Title: Rattus norvegicus Gpd1l1 – Glycerol-3-phosphate dehydrogenase

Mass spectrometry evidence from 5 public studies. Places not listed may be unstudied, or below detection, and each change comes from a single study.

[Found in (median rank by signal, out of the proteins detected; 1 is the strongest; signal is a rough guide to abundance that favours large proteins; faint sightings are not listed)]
- frontal cortex [#700 of 4800 (1 study)]
- NR8383 cells [#1300 of 6000 (1 study)]
- cochlea [#1200 of 2000 (1 study)]
- bone marrow mesenchymal stromal cells [#3000 of 7300 (1 study)]

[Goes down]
- angiotumoroid (tumor cells plus microvascular fragments) vs microvascular fragment spheroid — angiotumoroids of primary rat breast tumor cells co-cultured with adipose-derived microvascular fragments in low-attachment culture vs spheroids of rat adipose-derived microvascular fragments grown in low-attachment culture — 2x (n=4)